**Rattus norvegicus Asun Integrator complex subunit 13**

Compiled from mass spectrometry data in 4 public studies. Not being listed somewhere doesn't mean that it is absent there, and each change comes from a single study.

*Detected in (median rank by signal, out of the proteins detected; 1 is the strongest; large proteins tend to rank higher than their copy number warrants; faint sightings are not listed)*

R28 cells	no. 860 of 4200 (1 study)
INS-1 cells	no. 2800 of 5000 (1 study)
neurointermediate lobe of pituitary	no. 4400 of 7800 (1 study)

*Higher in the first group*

3 days of differentiation vs undifferentiated myoblasts — membrane-enriched fraction of rat L6 myoblast cell line differentiated into myotubes — 1.5× (n=3)
7-day myotubes vs undifferentiated myoblasts — membrane-enriched fraction of rat L6 myoblast cell line differentiated into myotubes — 1.5× (n=3)